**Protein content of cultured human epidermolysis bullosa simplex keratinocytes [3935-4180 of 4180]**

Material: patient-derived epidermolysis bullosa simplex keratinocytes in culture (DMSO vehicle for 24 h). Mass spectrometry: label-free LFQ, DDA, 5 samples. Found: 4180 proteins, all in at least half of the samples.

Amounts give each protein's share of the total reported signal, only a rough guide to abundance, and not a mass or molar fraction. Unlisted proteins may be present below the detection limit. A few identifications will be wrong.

3935. PDCL Phosducin-like protein; 6.1 ppm
3936. ITSN2 Intersectin-2; 6.1 ppm
3937. RIOK1 Serine/threonine-protein kinase RIO1; 6.1 ppm
3938. PDCD2L Programmed cell death protein 2-like; 6 ppm, seen in 3 of 5
3939. MRPL42 Large ribosomal subunit protein mL42; 6 ppm, seen in 3 of 5
3940. NEK6 Serine/threonine-protein kinase Nek6; 6 ppm, seen in 3 of 5
3941. MAPKAP1 Target of rapamycin complex 2 subunit MAPKAP1; 6 ppm, seen in 3 of 5
3942. PIK3R1 Phosphatidylinositol 3-kinase regulatory subunit alpha; 5.9 ppm, seen in 4 of 5
3943. KIF3A Kinesin-like protein KIF3A; 5.9 ppm
3944. FTSJ1 tRNA (cytidine(32)/guanosine(34)-2'-O)-methyltransferase; 5.9 ppm, seen in 3 of 5
3945. SOWAHC Ankyrin repeat domain-containing protein SOWAHC; 5.9 ppm
3946. TLE3 Transducin-like enhancer protein 3; 5.9 ppm
3947. KHDC4 KH homology domain-containing protein 4; 5.9 ppm
3948. QRSL1 Glutamyl-tRNA(Gln) amidotransferase subunit A, mitochondrial; 5.9 ppm
3949. MED4 Mediator of RNA polymerase II transcription subunit 4; 5.8 ppm
3950. ERCC3 General transcription and DNA repair factor IIH helicase/translocase subunit XPB; 5.8 ppm
3951. ZZEF1 Zinc finger ZZ-type and EF-hand domain-containing protein 1; 5.8 ppm, seen in 4 of 5
3952. SIPA1L3 Signal-induced proliferation-associated 1-like protein 3; 5.8 ppm, seen in 3 of 5
3953. INPP1 Inositol polyphosphate 1-phosphatase; 5.8 ppm
3954. TMEM205 Transmembrane protein 205; 5.7 ppm, seen in 3 of 5
3955. CDS2 Phosphatidate cytidylyltransferase 2; 5.7 ppm
3956. LYRM4 LYR motif-containing protein 4; 5.7 ppm, seen in 3 of 5
3957. CD63 CD63 antigen; 5.7 ppm, seen in 3 of 5
3958. ERCC2 General transcription and DNA repair factor IIH helicase subunit XPD; 5.6 ppm
3959. NDUFAF7 Protein arginine methyltransferase NDUFAF7, mitochondrial; 5.6 ppm, seen in 4 of 5
3960. RBM5 RNA-binding protein 5; 5.6 ppm, seen in 3 of 5
3961. CCDC93 Coiled-coil domain-containing protein 93; 5.6 ppm, seen in 3 of 5
3962. PSTPIP2 Proline-serine-threonine phosphatase-interacting protein 2; 5.6 ppm
3963. WBP4 WW domain-binding protein 4; 5.6 ppm, seen in 3 of 5
3964. WASH3P/WASH2P/WASHC1/… Putative WAS protein family homolog 3; 5.5 ppm, seen in 3 of 5
3965. TOX4/TOX/TOX3 TOX high mobility group box family member 4; 5.5 ppm, seen in 4 of 5
3966. TNIP1 TNFAIP3-interacting protein 1; 5.5 ppm
3967. THNSL1 Threonine synthase-like 1; 5.5 ppm, seen in 3 of 5
3968. LNPK Endoplasmic reticulum junction formation protein lunapark; 5.5 ppm, seen in 3 of 5
3969. SORL1 Sortilin-related receptor; 5.5 ppm
3970. FBXO30 F-box only protein 30; 5.5 ppm, seen in 3 of 5
3971. LCLAT1 Lysocardiolipin acyltransferase 1; 5.5 ppm, seen in 3 of 5
3972. TOP2A DNA topoisomerase 2-alpha; 5.4 ppm, seen in 3 of 5
3973. BIRC6 Dual E2 ubiquitin-conjugating enzyme/E3 ubiquitin-protein ligase BIRC6; 5.4 ppm
3974. RHOD Rho-related GTP-binding protein RhoD; 5.4 ppm, seen in 3 of 5
3975. PPP1R14A Protein phosphatase 1 regulatory subunit 14A; 5.4 ppm
3976. METTL26 Methyltransferase-like 26; 5.4 ppm, seen in 3 of 5
3977. GLE1 mRNA export factor GLE1; 5.4 ppm, seen in 4 of 5
3978. FLNC Filamin-C; 5.4 ppm
3979. MTMR2 Phosphatidylinositol-3,5-bisphosphate 3-phosphatase MTMR2; 5.4 ppm
3980. VTI1B Vesicle transport through interaction with t-SNAREs homolog 1B; 5.4 ppm, seen in 4 of 5
3981. HEATR6 HEAT repeat-containing protein 6; 5.3 ppm, seen in 4 of 5
3982. GNG10 Guanine nucleotide-binding protein G(I)/G(S)/G(O) subunit gamma-10; 5.3 ppm
3983. ANKRD28 Serine/threonine-protein phosphatase 6 regulatory ankyrin repeat subunit A; 5.3 ppm, seen in 3 of 5
3984. TBC1D9B TBC1 domain family member 9B; 5.3 ppm
3985. POLR3A DNA-directed RNA polymerase III subunit RPC1; 5.2 ppm
3986. CENPV Centromere protein V; 5.2 ppm
3987. GDAP2 Ganglioside-induced differentiation-associated protein 2; 5.2 ppm
3988. PTPN9 Tyrosine-protein phosphatase non-receptor type 9; 5.2 ppm, seen in 4 of 5
3989. MAP3K4 Mitogen-activated protein kinase kinase kinase 4; 5.1 ppm
3990. TCF20 Transcription factor 20; 5.1 ppm, seen in 3 of 5
3991. ARFRP1 ADP-ribosylation factor-related protein 1; 5.1 ppm
3992. AMPD3 AMP deaminase 3; 5.1 ppm, seen in 3 of 5
3993. MTHFS 5-formyltetrahydrofolate cyclo-ligase; 5 ppm, seen in 3 of 5
3994. CLN5 Bis(monoacylglycero)phosphate synthase CLN5; 5 ppm
3995. ARHGEF28 Rho guanine nucleotide exchange factor 28; 5 ppm
3996. ABCB7 Iron-sulfur clusters transporter ABCB7, mitochondrial; 5 ppm, seen in 3 of 5
3997. CCDC90B Coiled-coil domain-containing protein 90B, mitochondrial; 5 ppm
3998. RETREG3 Reticulophagy regulator 3; 5 ppm, seen in 4 of 5
3999. CCNA2 Cyclin-A2; 5 ppm, seen in 3 of 5
4000. TRIM14 Tripartite motif-containing protein 14; 5 ppm, seen in 4 of 5
4001. GPATCH8 G patch domain-containing protein 8; 5 ppm, seen in 4 of 5
4002. UBE4A Ubiquitin conjugation factor E4 A; 4.9 ppm, seen in 3 of 5
4003. GTF2B Transcription initiation factor IIB; 4.9 ppm, seen in 3 of 5
4004. RAB43 Ras-related protein Rab-43; 4.9 ppm, seen in 3 of 5
4005. CUSTOS Protein CUSTOS; 4.9 ppm, seen in 4 of 5
4006. TSC2 Tuberin; 4.9 ppm, seen in 3 of 5
4007. FGD6 FYVE, RhoGEF and PH domain-containing protein 6; 4.9 ppm, seen in 3 of 5
4008. CARNMT1 Carnosine N-methyltransferase; 4.9 ppm, seen in 3 of 5
4009. FAM120B Constitutive coactivator of peroxisome proliferator-activated receptor gamma; 4.8 ppm, seen in 4 of 5
4010. IMP4 U3 small nucleolar ribonucleoprotein protein IMP4; 4.8 ppm, seen in 3 of 5
4011. PRKCD Protein kinase C delta type; 4.8 ppm
4012. SUN1 SUN domain-containing protein 1; 4.8 ppm, seen in 3 of 5
4013. IRF2BP1 Interferon regulatory factor 2-binding protein 1; 4.8 ppm
4014. POLR3C DNA-directed RNA polymerase III subunit RPC3; 4.7 ppm, seen in 4 of 5
4015. GOLGA7 Golgin subfamily A member 7; 4.7 ppm, seen in 4 of 5
4016. IFI30 Gamma-interferon-inducible lysosomal thiol reductase; 4.7 ppm, seen in 4 of 5
4017. TRMT11 tRNA (guanine(10)-N(2))-methyltransferase TRMT11; 4.7 ppm, seen in 4 of 5
4018. INTS5 Integrator complex subunit 5; 4.7 ppm, seen in 4 of 5
4019. FCF1 rRNA-processing protein FCF1 homolog; 4.7 ppm
4020. SMC5 Structural maintenance of chromosomes protein 5; 4.7 ppm, seen in 4 of 5
4021. TCEAL4 Transcription elongation factor A protein-like 4; 4.7 ppm, seen in 3 of 5
4022. NHERF1 Na(+)/H(+) exchange regulatory cofactor NHE-RF1; 4.6 ppm, seen in 4 of 5
4023. NDC1 Nucleoporin NDC1; 4.6 ppm, seen in 3 of 5
4024. RALGAPB Ral GTPase-activating protein subunit beta; 4.6 ppm, seen in 3 of 5
4025. OSBPL6 Oxysterol-binding protein-related protein 6; 4.6 ppm, seen in 4 of 5
4026. SURF1 Surfeit locus protein 1; 4.6 ppm, seen in 4 of 5
4027. ASB6 Ankyrin repeat and SOCS box protein 6; 4.5 ppm, seen in 3 of 5
4028. NOL8 Nucleolar protein 8; 4.5 ppm, seen in 3 of 5
4029. MRPL35 Large ribosomal subunit protein bL35m; 4.5 ppm, seen in 3 of 5
4030. ATG101 Autophagy-related protein 101; 4.5 ppm
4031. ARHGAP35 Rho GTPase-activating protein 35; 4.5 ppm, seen in 4 of 5
4032. CD2BP2 CD2 antigen cytoplasmic tail-binding protein 2; 4.5 ppm, seen in 3 of 5
4033. VRK2 Serine/threonine-protein kinase VRK2; 4.5 ppm
4034. TFAP2A/TFAP2E Transcription factor AP-2-alpha; 4.5 ppm, seen in 3 of 5
4035. SNF8 Vacuolar-sorting protein SNF8; 4.5 ppm
4036. GCFC2 Intron Large complex component GCFC2; 4.5 ppm, seen in 4 of 5
4037. SPG21 Maspardin; 4.4 ppm, seen in 3 of 5
4038. LOXL2 Lysyl oxidase homolog 2; 4.4 ppm, seen in 3 of 5
4039. SSNA1 Microtubule nucleation factor SSNA1; 4.4 ppm, seen in 4 of 5
4040. PPP1R21 Protein phosphatase 1 regulatory subunit 21; 4.4 ppm, seen in 4 of 5
4041. GTF3C2 General transcription factor 3C polypeptide 2; 4.4 ppm, seen in 4 of 5
4042. ALG5 Dolichyl-phosphate beta-glucosyltransferase; 4.4 ppm, seen in 4 of 5
4043. ADO 2-aminoethanethiol dioxygenase; 4.4 ppm, seen in 3 of 5
4044. BSDC1 BSD domain-containing protein 1; 4.3 ppm, seen in 3 of 5
4045. TGFB1I1 Transforming growth factor beta-1-induced transcript 1 protein; 4.3 ppm, seen in 3 of 5
4046. NF2 Merlin; 4.3 ppm
4047. COIL Coilin; 4.3 ppm, seen in 4 of 5
4048. RNF7 RING-box protein 2; 4.3 ppm, seen in 3 of 5
4049. PAXBP1 PAX3- and PAX7-binding protein 1; 4.3 ppm, seen in 4 of 5
4050. CDC42EP1 Cdc42 effector protein 1; 4.3 ppm, seen in 3 of 5
4051. MAP2K7 Dual specificity mitogen-activated protein kinase kinase 7; 4.3 ppm, seen in 4 of 5
4052. RPAP1 RNA polymerase II-associated protein 1; 4.2 ppm
4053. CASP8 Caspase-8; 4.2 ppm, seen in 3 of 5
4054. ARHGAP12 Rho GTPase-activating protein 12; 4.2 ppm
4055. MIOS GATOR2 complex protein MIOS; 4.2 ppm, seen in 3 of 5
4056. ACOX1 Peroxisomal acyl-coenzyme A oxidase 1; 4.2 ppm, seen in 3 of 5
4057. CHRAC1 Chromatin accessibility complex protein 1; 4.2 ppm, seen in 3 of 5
4058. STAP2 Signal-transducing adaptor protein 2; 4.2 ppm, seen in 3 of 5
4059. FGD4 FYVE, RhoGEF and PH domain-containing protein 4; 4.2 ppm, seen in 4 of 5
4060. CTDP1 RNA polymerase II subunit A C-terminal domain phosphatase; 4.1 ppm, seen in 3 of 5
4061. SHFL Shiftless antiviral inhibitor of ribosomal frameshifting protein; 4.1 ppm, seen in 3 of 5
4062. DDX52 Probable ATP-dependent RNA helicase DDX52; 4.1 ppm, seen in 3 of 5
4063. NT5DC2 5'-nucleotidase domain-containing protein 2; 4 ppm, seen in 3 of 5
4064. TRAPPC6B Trafficking protein particle complex subunit 6B; 4 ppm, seen in 4 of 5
4065. NSRP1 Nuclear speckle splicing regulatory protein 1; 4 ppm, seen in 3 of 5
4066. SRFBP1 Serum response factor-binding protein 1; 4 ppm, seen in 3 of 5
4067. LDLRAP1 Low density lipoprotein receptor adapter protein 1; 4 ppm, seen in 3 of 5
4068. SLC4A7 Sodium bicarbonate cotransporter 3; 4 ppm, seen in 4 of 5
4069. IPO13 Importin-13; 4 ppm, seen in 4 of 5
4070. NSMCE4A Non-structural maintenance of chromosomes element 4 homolog A; 4 ppm, seen in 3 of 5
4071. CHCHD1 Small ribosomal subunit protein mS37; 4 ppm, seen in 3 of 5
4072. MGLL Monoglyceride lipase; 3.9 ppm, seen in 4 of 5
4073. GFM2 Ribosome-releasing factor 2, mitochondrial; 3.9 ppm
4074. HEMK2 Methyltransferase HEMK2; 3.9 ppm
4075. ARHGAP5 Rho GTPase-activating protein 5; 3.9 ppm, seen in 3 of 5
4076. IRF2 Interferon regulatory factor 2; 3.9 ppm, seen in 4 of 5
4077. WDR54 WD repeat-containing protein 54; 3.8 ppm, seen in 3 of 5
4078. KNOP1 Lysine-rich nucleolar protein 1; 3.8 ppm
4079. GPALPP1 GPALPP motifs-containing protein 1; 3.8 ppm, seen in 3 of 5
4080. DPM3 Dolichol-phosphate mannosyltransferase subunit 3; 3.8 ppm, seen in 4 of 5
4081. LRCH1 Leucine-rich repeat and calponin homology domain-containing protein 1; 3.8 ppm
4082. URGCP Up-regulator of cell proliferation; 3.8 ppm, seen in 3 of 5
4083. NFATC2IP NFATC2-interacting protein; 3.8 ppm, seen in 3 of 5
4084. SMPD4 Sphingomyelin phosphodiesterase 4; 3.7 ppm, seen in 3 of 5
4085. PTAR1 Protein prenyltransferase alpha subunit repeat-containing protein 1; 3.7 ppm
4086. ACBD6 Acyl-CoA-binding domain-containing protein 6; 3.7 ppm, seen in 3 of 5
4087. YIPF3 Protein YIPF3; 3.7 ppm, seen in 3 of 5
4088. PI4KB Phosphatidylinositol 4-kinase beta; 3.7 ppm, seen in 3 of 5
4089. AVL9 Late secretory pathway protein AVL9 homolog; 3.7 ppm, seen in 3 of 5
4090. ACBD5 Acyl-CoA-binding domain-containing protein 5; 3.7 ppm, seen in 4 of 5
4091. TOE1 Target of EGR1 protein 1; 3.6 ppm, seen in 3 of 5
4092. DPCD Protein DPCD; 3.6 ppm, seen in 4 of 5
4093. IMPACT Protein IMPACT; 3.6 ppm, seen in 3 of 5
4094. TSEN15 tRNA-splicing endonuclease subunit Sen15; 3.6 ppm
4095. POLR3E DNA-directed RNA polymerase III subunit RPC5; 3.6 ppm, seen in 4 of 5
4096. SLC44A1 Choline transporter-like protein 1; 3.6 ppm, seen in 3 of 5
4097. DCP1A mRNA-decapping enzyme 1A; 3.6 ppm
4098. ISCA2 Iron-sulfur cluster assembly 2 homolog, mitochondrial; 3.5 ppm, seen in 3 of 5
4099. STARD5 StAR-related lipid transfer protein 5; 3.5 ppm, seen in 3 of 5
4100. RP9 Retinitis pigmentosa 9 protein; 3.5 ppm, seen in 4 of 5
4101. FHIP2A FHF complex subunit HOOK interacting protein 2A; 3.5 ppm, seen in 3 of 5
4102. INTS6 Integrator complex subunit 6; 3.5 ppm, seen in 3 of 5
4103. SLC12A4 Solute carrier family 12 member 4; 3.5 ppm
4104. MTFP1 Mitochondrial fission process protein 1; 3.5 ppm, seen in 4 of 5
4105. TSC22D4 TSC22 domain family protein 4; 3.5 ppm, seen in 4 of 5
4106. KIF15 Kinesin-like protein KIF15; 3.5 ppm, seen in 3 of 5
4107. DNAJC21 DnaJ homolog subfamily C member 21; 3.5 ppm, seen in 3 of 5
4108. NUBPL Iron-sulfur cluster transfer protein NUBPL; 3.5 ppm, seen in 3 of 5
4109. PTDSS1 Phosphatidylserine synthase 1; 3.5 ppm, seen in 3 of 5
4110. CIAO2A Cytosolic iron-sulfur assembly component 2A; 3.4 ppm, seen in 3 of 5
4111. TRNT1 CCA tRNA nucleotidyltransferase 1, mitochondrial; 3.4 ppm, seen in 4 of 5
4112. KIF13A Kinesin-like protein KIF13A; 3.3 ppm, seen in 4 of 5
4113. DDX31 ATP-dependent DNA helicase DDX31; 3.3 ppm, seen in 3 of 5
4114. SUZ12 Polycomb protein SUZ12; 3.3 ppm, seen in 3 of 5
4115. RTL8C/RTL8B Retrotransposon Gag-like protein 8C; 3.3 ppm, seen in 4 of 5
4116. TSEN34 tRNA-splicing endonuclease subunit Sen34; 3.3 ppm
4117. OSGEPL1 tRNA N6-adenosine threonylcarbamoyltransferase, mitochondrial; 3.3 ppm, seen in 3 of 5
4118. PRAF2 PRA1 family protein 2; 3.2 ppm, seen in 3 of 5
4119. C8orf82 UPF0598 protein C8orf82; 3.2 ppm, seen in 3 of 5
4120. PALS1 Protein PALS1; 3.2 ppm, seen in 4 of 5
4121. MTERF3 Transcription termination factor 3, mitochondrial; 3.2 ppm
4122. CCNB2 G2/mitotic-specific cyclin-B2; 3.2 ppm
4123. SEC22A Vesicle-trafficking protein SEC22a; 3.2 ppm, seen in 3 of 5
4124. EML3 Echinoderm microtubule-associated protein-like 3; 3.1 ppm, seen in 3 of 5
4125. CHD1L Chromodomain-helicase-DNA-binding protein 1-like; 3.1 ppm, seen in 4 of 5
4126. SPRYD7 SPRY domain-containing protein 7; 3.1 ppm, seen in 3 of 5
4127. ACSL1 Long-chain-fatty-acid--CoA ligase 1; 3.1 ppm, seen in 3 of 5
4128. AGFG2 Arf-GAP domain and FG repeat-containing protein 2; 3 ppm
4129. MT-ND4 NADH-ubiquinone oxidoreductase chain 4; 3 ppm, seen in 4 of 5
4130. COX15 Heme A synthase COX15; 3 ppm, seen in 3 of 5
4131. ZFYVE16 Zinc finger FYVE domain-containing protein 16; 3 ppm, seen in 4 of 5
4132. STK17A Serine/threonine-protein kinase 17A; 3 ppm, seen in 3 of 5
4133. SCARB1 Scavenger receptor class B member 1; 3 ppm, seen in 3 of 5
4134. NSMCE3 Non-structural maintenance of chromosomes element 3 homolog; 2.8 ppm
4135. RNGTT mRNA-capping enzyme; 2.8 ppm, seen in 3 of 5
4136. PHKA2 Phosphorylase b kinase regulatory subunit alpha, liver isoform; 2.8 ppm, seen in 3 of 5
4137. OTUD7B OTU domain-containing protein 7B; 2.8 ppm, seen in 4 of 5
4138. NAT9 Alpha/beta-tubulin-N-acetyltransferase 9; 2.8 ppm, seen in 3 of 5
4139. PIK3CA Phosphatidylinositol 4,5-bisphosphate 3-kinase catalytic subunit alpha isoform; 2.8 ppm
4140. MSRA Mitochondrial peptide methionine sulfoxide reductase; 2.8 ppm, seen in 3 of 5
4141. TECPR2 Tectonin beta-propeller repeat-containing protein 2; 2.8 ppm, seen in 3 of 5
4142. SPAST Spastin; 2.8 ppm, seen in 3 of 5
4143. RAVER2 Ribonucleoprotein PTB-binding 2; 2.7 ppm
4144. RIOK2 Serine/threonine-protein kinase RIO2; 2.6 ppm, seen in 4 of 5
4145. AFTPH Aftiphilin; 2.6 ppm
4146. TINAGL1 Tubulointerstitial nephritis antigen-like; 2.6 ppm, seen in 3 of 5
4147. DNAJA4 DnaJ homolog subfamily A member 4; 2.6 ppm, seen in 3 of 5
4148. SCO2 Protein SCO2 homolog, mitochondrial; 2.6 ppm, seen in 3 of 5
4149. MPDZ Multiple PDZ domain protein; 2.6 ppm, seen in 4 of 5
4150. WDR48 WD repeat-containing protein 48; 2.6 ppm, seen in 3 of 5
4151. KRI1 Protein KRI1 homolog; 2.6 ppm, seen in 3 of 5
4152. GEMIN7 Gem-associated protein 7; 2.5 ppm, seen in 3 of 5
4153. DUS2 tRNA-dihydrouridine(20) synthase [NAD(P)+]-like; 2.4 ppm, seen in 3 of 5
4154. SYNJ1 Synaptojanin-1; 2.4 ppm, seen in 3 of 5
4155. HPDL 4-hydroxyphenylpyruvate dioxygenase-like protein; 2.4 ppm, seen in 4 of 5
4156. C5orf24 UPF0461 protein C5orf24; 2.2 ppm, seen in 3 of 5
4157. EVPL Envoplakin; 2.2 ppm, seen in 3 of 5
4158. SPAG1 Sperm-associated antigen 1; 2.2 ppm, seen in 3 of 5
4159. SMG5 Nonsense-mediated mRNA decay factor SMG5; 2.2 ppm, seen in 3 of 5
4160. PRUNE1 Exopolyphosphatase PRUNE1; 2.2 ppm, seen in 3 of 5
4161. MID1 E3 ubiquitin-protein ligase Midline-1; 2.2 ppm, seen in 3 of 5
4162. SRXN1 Sulfiredoxin-1; 2.2 ppm, seen in 3 of 5
4163. SELENOI Ethanolaminephosphotransferase 1; 2.2 ppm, seen in 3 of 5
4164. SCPEP1 Retinoid-inducible serine carboxypeptidase; 2.1 ppm, seen in 3 of 5
4165. STK25 Serine/threonine-protein kinase 25; 2.1 ppm, seen in 3 of 5
4166. URB2 Unhealthy ribosome biogenesis protein 2 homolog; 2.1 ppm, seen in 3 of 5
4167. RBMS1 RNA-binding motif, single-stranded-interacting protein 1; 2.1 ppm, seen in 3 of 5
4168. UBE2J1 Ubiquitin-conjugating enzyme E2 J1; 2 ppm, seen in 4 of 5
4169. HEATR3 HEAT repeat-containing protein 3; 2 ppm, seen in 3 of 5
4170. POGLUT1 Protein O-glucosyltransferase 1; 2 ppm, seen in 3 of 5
4171. NDUFV3 NADH dehydrogenase [ubiquinone] flavoprotein 3, mitochondrial; 2 ppm, seen in 3 of 5
4172. ERLEC1 Endoplasmic reticulum lectin 1; 2 ppm, seen in 4 of 5
4173. USP16 Ubiquitin carboxyl-terminal hydrolase 16; 2 ppm, seen in 3 of 5
4174. CACUL1 CDK2-associated and cullin domain-containing protein 1; 2 ppm, seen in 3 of 5
4175. RMND1 Required for meiotic nuclear division protein 1 homolog; 2 ppm, seen in 3 of 5
4176. VPS26C Vacuolar protein sorting-associated protein 26C; 1.8 ppm, seen in 3 of 5
4177. SDR16C5 Epidermal retinol dehydrogenase 2; 1.8 ppm, seen in 3 of 5
4178. CNN1 Calponin-1; 1.7 ppm, seen in 3 of 5
4179. KLHDC4 Kelch domain-containing protein 4; 1.7 ppm, seen in 3 of 5
4180. ZFP64 Zinc finger protein 64; 0.87 ppm, seen in 3 of 5